# Chloroplast intermembrane-space proximity labelling in Arabidopsis leaves under high light: Tic22 transit peptide–TurboID versus non-transgenic Col-0

TurboID is an engineered biotin ligase that tags proteins near it with biotin; the tagged proteins are then captured on streptavidin and identified. Here TurboID was fused to the chloroplast transit peptide of Tic22, which routes it into the space between the outer and inner chloroplast envelope membranes. Leaves of these wild-type Col-0 plants grown under high light were compared with non-transgenic Col-0 under the same light, so proteins enriched with the ligase are candidates for residence in, or passage through, the intermembrane space.

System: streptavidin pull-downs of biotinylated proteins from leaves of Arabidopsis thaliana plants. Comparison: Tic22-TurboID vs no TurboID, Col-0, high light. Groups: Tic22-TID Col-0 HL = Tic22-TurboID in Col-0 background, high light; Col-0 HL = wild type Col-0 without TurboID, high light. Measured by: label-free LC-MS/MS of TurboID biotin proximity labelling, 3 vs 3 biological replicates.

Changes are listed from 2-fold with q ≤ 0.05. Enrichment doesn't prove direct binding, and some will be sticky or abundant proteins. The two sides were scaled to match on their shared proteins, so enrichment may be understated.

Of 608 proteins compared, 45 were enriched.

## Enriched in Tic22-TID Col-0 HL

| gene | protein name | fold | consistent replicates | q |
| --- | --- | --- | --- | --- |
| EMB1144 | Chorismate synthase, chloroplastic | 67× | 3/3 | 0.001 |
| LHCA4 | Chlorophyll a-b binding protein 4, chloroplastic | 27× | 3/3 | 0.002 |
| TIG | Trigger factor-like protein TIG, Chloroplastic | 21× | 3/3 | 0.01 |
| EMB3003 | Dihydrolipoyllysine-residue acetyltransferase component 5 of pyruvate dehydrogenase complex, chloroplastic | 17× | 3/3 | 0.002 |
| CPN20 | 20 kDa chaperonin, chloroplastic | 16× | 3/3 | 0.001 |
| TOC33 | Translocase of chloroplast 33, chloroplastic | 13× | 3/3 | 0.01 |
| CLPB3 | Chaperone protein ClpB3, chloroplastic | 13× | 3/3 | 0.04 |
| GLT1 | Glutamate synthase 1 [NADH], chloroplastic | 12× | 3/3 | 0.002 |
| TOC159 | Translocase of chloroplast 159, chloroplastic | 12× | 3/3 | 0.002 |
| TOC34 | Translocase of chloroplast 34, chloroplastic | 12× | 3/3 | 0.002 |
| FTSHI1 | Probable inactive ATP-dependent zinc metalloprotease FTSHI 1, chloroplastic | 9.3× | 3/3 | 0.01 |
| RHON1 | Rho-N domain-containing protein 1, chloroplastic | 8.5× | 3/3 | 0.01 |
| At3g53560 | Uncharacterized protein | 8.4× | 3/3 | 0.02 |
| TIC214 | Protein TIC 214 | 8.4× | 3/3 | 0.009 |
| RPE | Ribulose-5-phosphate-3-epimerase, chloroplastic | 8× | 3/3 | 0.04 |
| DRP1E | Phragmoplastin DRP1E | 6.6× | 3/3 | 0.01 |
| DRP2A | Dynamin-2A | 6.1× | 3/3 | 0.03 |
| ACR12 | ACT domain-containing protein ACR12 | 5.9× | 3/3 | 0.03 |
| rsgA | Small ribosomal subunit biogenesis GTPase RsgA 1, mitochondrial | 5.8× | 3/3 | 0.02 |
| FTSHI4 | Probable inactive ATP-dependent zinc metalloprotease FTSHI 4, chloroplastic | 5.2× | 3/3 | 0.03 |
| ZDS1 | Zeta-carotene desaturase, chloroplastic/chromoplastic | 5.2× | 3/3 | 0.03 |
| ndhH | NAD(P)H-quinone oxidoreductase subunit H, chloroplastic | 5× | 3/3 | 0.04 |
| DRP2B | Dynamin-2B | 4.6× | 3/3 | 0.03 |
| CLPP4 | ATP-dependent Clp protease proteolytic subunit 4, chloroplastic | 4.4× | 3/3 | 0.02 |
| RH50 | DEAD-box ATP-dependent RNA helicase 50 | 4× | 3/3 | 0.02 |
| At3g47520 | Malate dehydrogenase, chloroplastic | 3.4× | 3/3 | 0.05 |
| DRP1A | Phragmoplastin DRP1A | 2.9× | 3/3 | 0.04 |

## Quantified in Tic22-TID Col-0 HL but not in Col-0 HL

| gene | name | replicates detected |
| --- | --- | --- |
| STIC2 | Nucleoid-associated protein At2g24020, chloroplastic | 3/3 |
| At4g30620 | Nucleoid-associated protein At4g30620, chloroplastic | 3/3 |
| At5g45170 | Haloacid dehalogenase-like hydrolase (HAD) superfamily protein | 3/3 |
| LHCB1.3 | Chlorophyll a-b binding protein 1, chloroplastic | 3/3 |
| KOC1 | Protein KINASE OF THE OUTER CHLOROPLAST MEMBRANE 1 | 3/3 |
| RPL35 | Large ribosomal subunit protein bL35c | 3/3 |
| At4g13550 | HEAT INDUCIBLE LIPASE1 | 3/3 |
| RBCS-3B | Ribulose bisphosphate carboxylase small subunit 3B, chloroplastic | 3/3 |
| REC1 | Protein REDUCED CHLOROPLAST COVERAGE 1 | 3/3 |
| SS2 | Starch synthase 2, chloroplastic/amyloplastic | 3/3 |
| ATPC2 | ATP synthase gamma chain 2, chloroplastic | 3/3 |
| At5g10920 | Argininosuccinate lyase, chloroplastic | 3/3 |
| At4g27680 | 26S proteasome regulatory particle chain RPT6-like protein | 3/3 |
| At1g32160 | At1g32160/F3C3_6 | 3/3 |
| At1g02150 | Pentatricopeptide repeat-containing protein At1g02150 | 3/3 |
| VHA-B1 | V-type proton ATPase subunit B1 | 3/3 |
| TGD2 | Protein TRIGALACTOSYLDIACYLGLYCEROL 2, chloroplastic | 3/3 |
| AKHSDH2 | Bifunctional aspartokinase/homoserine dehydrogenase 2, chloroplastic | 3/3 |

Components of the outer-envelope import machinery stand out: TOC33, TOC34 and TOC159 are each enriched about 12- to 13-fold, and the outer-envelope kinase KOC1 is detected only with the ligase; the inner-envelope translocon component TIC214 is enriched 8.4-fold. Abundant stromal and thylakoid proteins such as Rubisco small subunit, LHCB1.3 and LHCA4 are also enriched, possibly labelled as precursors crossing the envelope during import. Values reflect enrichment in a streptavidin pull-down, not abundance in the leaf.